# JEQ12_000271 Aldo-keto reductase family 1 member A1 in Ovis aries [A0A836ANV4]

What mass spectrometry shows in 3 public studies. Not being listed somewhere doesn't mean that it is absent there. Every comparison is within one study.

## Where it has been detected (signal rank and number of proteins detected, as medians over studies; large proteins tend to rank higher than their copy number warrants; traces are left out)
- liver	no. 93 of 4800 (1 study)
- lymphatic muscle cells	no. 300 of 770 (1 study)

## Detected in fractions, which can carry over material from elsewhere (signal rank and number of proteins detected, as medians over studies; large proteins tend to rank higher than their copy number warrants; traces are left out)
- amniotic epithelial cells, microvesicle-depleted culture medium	no. 200 of 2100 (1 study)
- amniotic epithelial cells, culture medium	no. 710 of 2400 (1 study)